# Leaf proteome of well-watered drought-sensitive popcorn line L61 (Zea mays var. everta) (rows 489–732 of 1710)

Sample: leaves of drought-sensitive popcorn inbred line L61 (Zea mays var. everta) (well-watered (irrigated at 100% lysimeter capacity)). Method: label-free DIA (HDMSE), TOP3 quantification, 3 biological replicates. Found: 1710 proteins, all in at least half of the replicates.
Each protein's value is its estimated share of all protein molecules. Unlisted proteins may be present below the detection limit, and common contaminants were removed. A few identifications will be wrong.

| rank | id | description | amount (%) |
| --- | --- | --- | --- |
| 489 | LOC100280695 | Thiol protease SEN102 | 0.05 |
| 490 | ZEAMMB73_Zm00001d038535 | 60S ribosomal protein L30-2 | 0.05 |
| 491 | LOC100191463 | UTP--glucose-1-phosphate uridylyltransferase | 0.05 |
| 492 | cl2-2 | Legumin-like protein | 0.05 |
| 493 | DHE3 | Glutamate dehydrogenase | 0.05 |
| 494 | LOC103627107 | Aminopeptidase | 0.05 |
| 495 | adh1F | Cystathionine beta synthase domain protein1 | 0.05 |
| 496 | LOC100273908 | PGR5-like protein 1B chloroplastic | 0.05 |
| 497 | LOC542632 | Glutathione S-transferase GST 27 | 0.049 |
| 498 | LOC100283310 | 60S ribosomal protein L11 | 0.049 |
| 499 | ZEAMMB73_Zm00001d022203 | FAD/NAD(P)-binding oxidoreductase family protein | 0.049 |
| 500 | ZEAMMB73_Zm00001d012420 | Heat shock 70 kDa protein | 0.049 |
| 501 | ZEAMMB73_Zm00001d015426 | V-ATPase 69 kDa subunit | 0.049 |
| 502 | PPDK2 | Pyruvate, phosphate dikinase 2 | 0.049 |
| 503 | LOC100273146 | ABC transporter I family member 6 chloroplastic | 0.049 |
| 504 | LOC100285458 | Photosystem I reaction center subunit V, chloroplastic | 0.049 |
| 505 | LOC103640891 | Photosystem I reaction center subunit N | 0.049 |
| 506 | pco103560(319) | Protein P21 | 0.049 |
| 507 | LOC103629384 | Chaperonin 60 subunit beta 2 chloroplastic | 0.049 |
| 508 | LOC100277720 | NAD(P)H dehydrogenase subunit M | 0.049 |
| 509 | ZEAMMB73_Zm00001d044665 | V-type proton ATPase subunit C | 0.049 |
| 510 | LOC100272427 | Proteasome subunit beta | 0.049 |
| 511 | ZEAMMB73_Zm00001d035722 | Actin-7 | 0.048 |
| 512 | LOC109943508 | Cytochrome b5 | 0.048 |
| 513 | LOC100191892 | Subtilisin-like serine endopeptidase family protein | 0.048 |
| 514 | ZEAMMB73_Zm00001d006439 | ATP synthase3 | 0.048 |
| 515 | LOC100273860 | Glutaredoxin-dependent peroxiredoxin | 0.048 |
| 516 | PETD | Cytochrome b6-f complex subunit 4 | 0.048 |
| 517 | ZEAMMB73_Zm00001d028207 | ATP synthase subunit gamma | 0.048 |
| 518 | LOC541714 | 5-methyltetrahydropteroyltriglutamate--homocysteine S-methyltransferase | 0.048 |
| 519 | ZEAMMB73_Zm00001d016303 | Adenylate kinase | 0.047 |
| 520 | LOC100284931 | Albino or pale green mutant1 | 0.047 |
| 521 | A0A1D6L376 | Glucose-1-phosphate adenylyltransferase | 0.047 |
| 522 | ZEAMMB73_Zm00001d021518 | Peptidylprolyl isomerase | 0.047 |
| 523 | ZEAMMB73_Zm00001d014816 | Senescence-associated protein DIN1 | 0.047 |
| 524 | LOC100279871 | Fumarate hydratase | 0.046 |
| 525 | ZEAMMB73_Zm00001d009638 | Ketol-acid reductoisomerase | 0.046 |
| 526 | ARF | ADP-ribosylation factor | 0.046 |
| 527 | UC11 | Unknown protein from spot 207 of 2D-PAGE of etiolated coleoptile | 0.046 |
| 528 | LOC103629584 | 60S acidic ribosomal protein P3 | 0.046 |
| 529 | LOC100193705 | Alanine aminotransferase 2 mitochondrial | 0.046 |
| 530 | ZEAMMB73_Zm00001d038865 | 60S ribosomal protein L28-1 | 0.046 |
| 531 | LOC100281701 | RuBisCO large subunit-binding protein subunit alpha | 0.046 |
| 532 | LOC100283539 | Ubiquinone biosynthesis protein | 0.046 |
| 533 | CYSP2 | Cysteine proteinase 2 | 0.046 |
| 534 | LOC100282023 | Peptide-methionine (R)-S-oxide reductase | 0.046 |
| 535 | ZEAMMB73_Zm00001d019926 | Enoyl-[acyl-carrier-protein] reductase | 0.045 |
| 536 | LOC100282330 | 60S ribosomal protein L7-1 | 0.045 |
| 537 | LOC100282862 | 30S ribosomal protein S4, chloroplastic | 0.045 |
| 538 | LOC100191224 | Proteasome subunit alpha type | 0.045 |
| 539 | LOC100284936 | Polygalacturonase inhibitor 1 | 0.045 |
| 540 | LOC100273735 | Glucose-6-phosphate 1-epimerase | 0.044 |
| 541 | LOC100278292 | Photosynthetic NDH subunit of subcomplex B 2 chloroplastic | 0.044 |
| 542 | LOC100382491 | Carbonic anhydrase | 0.044 |
| 543 | LOC100272863 | Post-illumination chlorophyll fluorescence increase | 0.044 |
| 544 | LOC100273202 | Carboxypeptidase | 0.044 |
| 545 | LOC100281315 | Nascent polypeptide-associated complex alpha subunit-like protein | 0.044 |
| 546 | LOC100281811 | Actin-7 | 0.044 |
| 547 | ZEAMMB73_Zm00001d048091 | ATP synthase subunit gamma mitochondrial | 0.044 |
| 548 | ZEAMMB73_Zm00001d025435 | PsbP domain-containing protein 2 chloroplastic | 0.044 |
| 549 | GLTB | Ferredoxin-dependent glutamate synthase, chloroplastic | 0.044 |
| 550 | LOC100303864 | Grx_C2.1-glutaredoxin subgroup I | 0.044 |
| 551 | ZEAMMB73_Zm00001d008529 | Aspergillus nuclease S(1) | 0.044 |
| 552 | ZEAMMB73_Zm00001d048158 | 40S ribosomal protein S3a | 0.043 |
| 553 | ZmpDCT2 | Dicarboxylic acid transporter2 | 0.043 |
| 554 | LOC100191612 | 60S ribosomal protein L6 | 0.043 |
| 555 | ZEAMMB73_Zm00001d037905 | Elongation factor 1-alpha | 0.043 |
| 556 | LOC100274222 | Ubiquitin receptor RAD23 | 0.043 |
| 557 | ZEAMMB73_Zm00001d002842 | Remorin family protein | 0.043 |
| 558 | LOC100194053 | Thylakoid lumenal protein TL20.3 chloroplastic | 0.043 |
| 559 | ZEAMMB73_Zm00001d049922 | Carboxypeptidase | 0.043 |
| 560 | LOC100273624 | Tropinone reductase-like protein | 0.043 |
| 561 | LOC100191947 | Proteasome subunit alpha type | 0.042 |
| 562 | LOC100284817 | Phosphoserine aminotransferase | 0.042 |
| 563 | ZEAMMB73_Zm00001d007446 | 14-3-3-like protein | 0.042 |
| 564 | ZEAMMB73_Zm00001d006056 | L-ascorbate peroxidase | 0.042 |
| 565 | ZEAMMB73_Zm00001d039146 | Carboxypeptidase | 0.042 |
| 566 | LOC100283825 | 50S ribosomal protein L27 chloroplastic | 0.042 |
| 567 | ZEAMMB73_Zm00001d051485 | Ribulose bisphosphate carboxylase large chain | 0.042 |
| 568 | LOC100274533 | 50S ribosomal protein L10 chloroplastic | 0.042 |
| 569 | SCRK2 | Fructokinase-2 | 0.042 |
| 570 | LOC100384793 | Alanine aminotransferase9 | 0.042 |
| 571 | LOC100501088 | Lipase-like | 0.042 |
| 572 | LOC103650140 | Dihydrolipoyl dehydrogenase | 0.042 |
| 573 | LOC100382451 | 30S ribosomal protein S6 alpha chloroplastic | 0.042 |
| 574 | ZEAMMB73_Zm00001d050150 | Adenylate kinase | 0.042 |
| 575 | ZEAMMB73_Zm00001d007383 | Alpha-mannosidase | 0.042 |
| 576 | LOC100282447 | Glutathione transferase | 0.041 |
| 577 | ZEAMMB73_Zm00001d028775 | Thioredoxin superfamily protein | 0.041 |
| 578 | LOC100283066 | Sorbitol dehydrogenase | 0.041 |
| 579 | LOC100284387 | Chitinase | 0.041 |
| 580 | LOC100280344 | Agmatine deiminase | 0.041 |
| 581 | ZEAMMB73_Zm00001d008573 | Calmodulin protein 2, touch-induced | 0.041 |
| 582 | ZEAMMB73_Zm00001d031956 | Ribosomal protein | 0.041 |
| 583 | ZEAMMB73_Zm00001d012287 | DUF7148 domain-containing protein | 0.041 |
| 584 | ZEAMMB73_Zm00001d048305 | 40S ribosomal protein S10-1 | 0.041 |
| 585 | ZEAMMB73_Zm00001d022457 | Peroxidase | 0.041 |
| 586 | ZEAMMB73_Zm00001d052335 | Peroxidase | 0.041 |
| 587 | LOC100272554 | Protease Do-like 8 chloroplastic | 0.04 |
| 588 | ZEAMMB73_Zm00001d042870 | Phospholipid:diacylglycerol acyltransferase 1 | 0.04 |
| 589 | ZEAMMB73_Zm00001d010920 | S-adenosylmethionine synthase | 0.04 |
| 590 | GLNAC | Glutamine synthetase, chloroplastic | 0.04 |
| 591 | ZEAMMB73_Zm00001d014919 | Glycerate dehydrogenase HPR peroxisomal | 0.04 |
| 592 | LOC100283194 | Elongation factor Tu | 0.04 |
| 593 | ZEAMMB73_Zm00001d029173 | Nascent polypeptide-associated complex alpha subunit-like protein | 0.04 |
| 594 | LOC100281588 | Purple acid phosphatase | 0.04 |
| 595 | LOC100274311 | Methylmalonate-semialdehyde dehydrogenase (CoA acylating) | 0.039 |
| 596 | LOC100278648 | Nodulin-related protein 1 | 0.039 |
| 597 | ZEAMMB73_Zm00001d021526 | Nucleoside diphosphate kinase | 0.039 |
| 598 | LOC542360 | Nucleoredoxin1 | 0.039 |
| 599 | LOC100276026 | Putative plastid-lipid-associated protein 13 chloroplastic | 0.039 |
| 600 | ZEAMMB73_Zm00001d029410 | Carboxypeptidase | 0.039 |
| 601 | EFTS | Elongation factor Ts, mitochondrial | 0.039 |
| 602 | LOC103625946 | Tsr2248 protein | 0.039 |
| 603 | LOC100193873 | Putative ATP synthase 24 kDa subunit mitochondrial | 0.039 |
| 604 | ZEAMMB73_Zm00001d036442 | Peptidyl-prolyl cis-trans isomerase | 0.039 |
| 605 | LOC100283301 | 6,7-dimethyl-8-ribityllumazine synthase | 0.039 |
| 606 | LOC100282970 | Putative alcohol dehydrogenase superfamily protein | 0.039 |
| 607 | rps7-ct | Ribosomal protein S7 | 0.038 |
| 608 | ZEAMMB73_Zm00001d018619 | Peroxidase | 0.038 |
| 609 | ZEAMMB73_Zm00001d022032 | rRNA N-glycosidase | 0.038 |
| 610 | ZEAMMB73_Zm00001d026118 | Sodium/hydrogen exchanger 2 | 0.038 |
| 611 | ZEAMMB73_Zm00001d009640 | Malate dehydrogenase | 0.038 |
| 612 | ZEAMMB73_Zm00001d039940 | Helicase protein MOM1 | 0.038 |
| 613 | LOC100280179 | PsbP domain-containing protein 1 chloroplastic | 0.038 |
| 614 | A0A1X7YIG0 | Uncharacterized protein | 0.038 |
| 615 | ZEAMMB73_Zm00001d027876 | Omega-amidase chloroplastic | 0.038 |
| 616 | ZEAMMB73_Zm00001d024633 | Monodehydroascorbate reductase 5 mitochondrial | 0.037 |
| 617 | LOC100278417 | Thioredoxin X | 0.037 |
| 618 | LOC100282241 | Alpha/beta-Hydrolases superfamily protein | 0.037 |
| 619 | LOC100276033 | ACT domain-containing protein ACR11 | 0.037 |
| 620 | ZEAMMB73_Zm00001d008619 | Triose phosphate isomerase3 | 0.037 |
| 621 | ZEAMMB73_Zm00001d018412 | 50S ribosomal protein L9, chloroplastic | 0.037 |
| 622 | FTRC | Ferredoxin-thioredoxin reductase catalytic chain, chloroplastic | 0.037 |
| 623 | ZEAMMB73_Zm00001d035925 | Phosphogluconate dehydrogenase (NADP(+)-dependent, decarboxylating) | 0.037 |
| 624 | ZEAMMB73_Zm00001d024519 | Rubredoxin family protein | 0.037 |
| 625 | A0A1D6PHH8 | Peptidase beta subunit | 0.036 |
| 626 | LOC100284565 | Stem 28 kDa glycoprotein | 0.036 |
| 627 | ZEAMMB73_Zm00001d018161 | Ferredoxin--nitrite reductase chloroplastic | 0.036 |
| 628 | ZEAMMB73_Zm00001d048181 | Chloroplast 30S ribosomal protein S10 | 0.036 |
| 629 | ZEAMMB73_Zm00001d011709 | S-adenosyl-L-methionine-dependent methyltransferase superfamily protein | 0.036 |
| 630 | CHIA | Endochitinase A | 0.036 |
| 631 | LOC103628960 | Peroxidase | 0.036 |
| 632 | LOC103651370 | Ubiquitin-conjugating enzyme E2 36 | 0.035 |
| 633 | LOC100192778 | 60S ribosomal protein L22-2 | 0.035 |
| 634 | ZEAMMB73_Zm00001d038163 | Pyruvate, phosphate dikinase | 0.035 |
| 635 | ZEAMMB73_Zm00001d013737 | Serpin-Z1 | 0.035 |
| 636 | ZEAMMB73_Zm00001d007215 | 26S proteasome regulatory subunit 4 homolog A | 0.035 |
| 637 | ZEAMMB73_Zm00001d050917 | Glycerophosphodiester phosphodiesterase | 0.035 |
| 638 | LOC100501361 | Triose phosphate/phosphate translocator, chloroplastic | 0.035 |
| 639 | ZEAMMB73_Zm00001d051392 | Glutathione peroxidase | 0.035 |
| 640 | LOC100274365 | Pentose-5-phosphate 3-epimerase | 0.035 |
| 641 | LOC103640914 | NAD(P)H-quinone oxidoreductase subunit U chloroplastic | 0.035 |
| 642 | LOC100194153 | 60S ribosomal protein L37a | 0.035 |
| 643 | ZEAMMB73_Zm00001d023699 | Glycine cleavage system H protein | 0.035 |
| 644 | A0A1X7YIJ1 | Photosystem II reaction center Psb28 protein | 0.034 |
| 645 | ZEAMMB73_Zm00001d047494 | AAA-type ATPase family protein | 0.034 |
| 646 | ZEAMMB73_Zm00001d033596 | Proteasome subunit beta | 0.034 |
| 647 | ZEAMMB73_Zm00001d052885 | 30S ribosomal protein S8, chloroplastic | 0.034 |
| 648 | LOC100193804 | 40S ribosomal protein S12 | 0.034 |
| 649 | ZEAMMB73_Zm00001d045707 | ATP-dependent DNA helicase | 0.034 |
| 650 | LOC100284899 | Multiple organellar RNA editing factor 9 chloroplastic | 0.034 |
| 651 | ZEAMMB73_Zm00001d019563 | Aquaporin PIP2-1 | 0.034 |
| 652 | LOC100272740 | Proline iminopeptidase | 0.034 |
| 653 | ZEAMMB73_Zm00001d031325 | 25.3 kDa heat shock protein chloroplastic | 0.034 |
| 654 | ZEAMMB73_Zm00001d036959 | Elongation factor gamma1 | 0.034 |
| 655 | ZEAMMB73_Zm00001d028692 | Glutathione S-transferase L2 chloroplastic | 0.034 |
| 656 | LOC100281514 | Carboxypeptidase | 0.034 |
| 657 | ZEAMMB73_Zm00001d026277 | Coproporphyrinogen oxidase | 0.034 |
| 658 | LOC541617 | Mitochondrial phosphate transporter | 0.034 |
| 659 | ABP1 | Auxin-binding protein 1 | 0.033 |
| 660 | LOC100273447 | Glutaredoxin-C5 chloroplastic | 0.033 |
| 661 | LOC100193258 | 60S ribosomal protein L27 | 0.033 |
| 662 | hsp22 | 23.6 kDa heat shock protein mitochondrial | 0.033 |
| 663 | ZEAMMB73_Zm00001d044925 | CP12-1 | 0.033 |
| 664 | ZEAMMB73_Zm00001d034422 | 40S ribosomal protein S18 | 0.033 |
| 665 | A0A1D6HC33 | Isocitrate dehydrogenase | 0.033 |
| 666 | ZEAMMB73_Zm00001d034705 | Uncharacterized protein | 0.033 |
| 667 | LOC542529 | 40S ribosomal protein S6 | 0.032 |
| 668 | PGMC2 | Phosphoglucomutase, cytoplasmic 2 | 0.032 |
| 669 | ZEAMMB73_Zm00001d046600 | Proteasome subunit beta | 0.032 |
| 670 | ZEAMMB73_Zm00001d048403 | Proteasome subunit alpha type | 0.032 |
| 671 | MAOC | NADP-dependent malic enzyme, chloroplastic | 0.032 |
| 672 | ZEAMMB73_Zm00001d010672 | Phosphoglycerate kinase | 0.032 |
| 673 | LOC100216780 | Photosynthetic NDH subunit of subcomplex B 2 chloroplastic | 0.032 |
| 674 | ZEAMMB73_Zm00001d033128 | 60S ribosomal protein L10-3 | 0.032 |
| 675 | RK16 | 50S ribosomal protein L16, chloroplastic | 0.032 |
| 676 | ZEAMMB73_Zm00001d017639 | Chitinase 1 | 0.032 |
| 677 | ADF3 | Actin-depolymerizing factor 3 | 0.032 |
| 678 | LOC542726 | 40S ribosomal protein S13 | 0.032 |
| 679 | PDIL2-1 | Protein disulfide-isomerase | 0.032 |
| 680 | ZEAMMB73_Zm00001d008210 | Germin-like protein | 0.032 |
| 681 | LOC100191540 | Glycine-rich protein | 0.032 |
| 682 | IAAT | Alpha-amylase/trypsin inhibitor | 0.031 |
| 683 | ZEAMMB73_Zm00001d031701 | 60S ribosomal protein L38 | 0.031 |
| 684 | ZEAMMB73_Zm00001d051129 | Succinate--CoA ligase | 0.031 |
| 685 | ZEAMMB73_Zm00001d049830 | Nascent polypeptide-associated complex subunit alpha-like protein 3 | 0.031 |
| 686 | LOC100286099 | H(+)-exporting diphosphatase | 0.031 |
| 687 | LOC100272718 | Clavaminate synthase-like protein | 0.031 |
| 688 | ZEAMMB73_Zm00001d022242 | PLASMODESMATA CALLOSE-BINDING PROTEIN 5 | 0.031 |
| 689 | LOC100274265 | Dihydropyrimidine dehydrogenase (NADP(+)) chloroplastic | 0.031 |
| 690 | LOC100192757 | Homogentisate 1,2-dioxygenase | 0.031 |
| 691 | LOC100283878 | Actin-7 | 0.031 |
| 692 | LOC100285154 | 3-beta hydroxysteroid dehydrogenase/isomerase | 0.031 |
| 693 | ZEAMMB73_Zm00001d016017 | Protein disulfide isomerase-like 1-2 | 0.031 |
| 694 | ZEAMMB73_Zm00001d012378 | SOUL heme-binding family protein | 0.031 |
| 695 | LOC100282418 | 60S ribosomal protein L7a | 0.031 |
| 696 | A0A1X7YED4 | Uncharacterized protein | 0.03 |
| 697 | LOC542734 | Glutathione transferase5 | 0.03 |
| 698 | ZEAMMB73_Zm00001d040235 | Cysteine synthase | 0.03 |
| 699 | LOC100283021 | Secretory protein | 0.03 |
| 700 | LOC103653580 | Peptidyl-prolyl cis-trans isomerase | 0.03 |
| 701 | ZEAMMB73_Zm00001d038456 | Chaperonin | 0.03 |
| 702 | ZEAMMB73_Zm00001d010733 | Ras-related protein RABG3f | 0.03 |
| 703 | LOC100383416 | Chaperone protein ClpC1 chloroplastic | 0.03 |
| 704 | ZEAMMB73_Zm00001d042620 | NAD(P)H-quinone oxidoreductase subunit N chloroplastic | 0.03 |
| 705 | ZEAMMB73_Zm00001d004354 | CBS domain-containing protein CBSX1 chloroplastic | 0.03 |
| 706 | ZEAMMB73_Zm00001d001913 | Ubiquitin-conjugating enzyme E2 11 | 0.03 |
| 707 | ZEAMMB73_Zm00001d035201 | 60S acidic ribosomal protein P0 | 0.03 |
| 708 | GLG1 | Glucose-1-phosphate adenylyltransferase | 0.03 |
| 709 | LOC100193051 | Adenylosuccinate synthetase, chloroplastic | 0.03 |
| 710 | LOC103627333 | Photosynthetic NDH subunit of lumenal location 2 chloroplastic | 0.03 |
| 711 | G3PC3 | Glyceraldehyde-3-phosphate dehydrogenase 3, cytosolic | 0.03 |
| 712 | LOC100272914 | Red chlorophyll catabolite reductase chloroplastic | 0.03 |
| 713 | LOC100274377 | NAD(P)-bd_dom domain-containing protein | 0.03 |
| 714 | LOC100274480 | Putative desiccation-related protein LEA14 | 0.03 |
| 715 | CYNS | Cyanate hydratase | 0.03 |
| 716 | ZEAMMB73_Zm00001d043194 | Phosphoglycerate kinase | 0.03 |
| 717 | LOC100192861 | Elongation factor Ts, mitochondrial | 0.029 |
| 718 | NU5C | NAD(P)H-quinone oxidoreductase subunit 5, chloroplastic | 0.029 |
| 719 | LOC100274305 | Photosynthetic NDH subunit of subcomplex B 5 chloroplastic | 0.029 |
| 720 | LOC100191408 | Heat shock 70 kDa protein, mitochondrial | 0.029 |
| 721 | ZEAMMB73_Zm00001d002853 | Putative beta-D-xylosidase 6 | 0.029 |
| 722 | LOC100282205 | N-acyl-L-amino-acid amidohydrolase | 0.029 |
| 723 | LOC103625973 | Heat shock 70 kDa protein 6 chloroplastic | 0.029 |
| 724 | LOC100274227 | 40S ribosomal protein S7 | 0.029 |
| 725 | ZEAMMB73_Zm00001d013842 | Heat shock 70 kDa protein | 0.029 |
| 726 | LOC100276690 | 60S ribosomal protein L31 | 0.029 |
| 727 | ZEAMMB73_Zm00001d021764 | Protein THYLAKOID FORMATION 1 chloroplastic | 0.029 |
| 728 | SPP1 | Sucrose-phosphatase 1 | 0.029 |
| 729 | LOC100194089 | 60S ribosomal protein L17 | 0.029 |
| 730 | ZEAMMB73_Zm00001d037961 | Malic enzyme | 0.029 |
| 731 | LOC541829 | Glutathione transferase11 | 0.029 |
| 732 | ZEAMMB73_Zm00001d010529 | Putative mediator of RNA polymerase II transcription subunit 37c | 0.029 |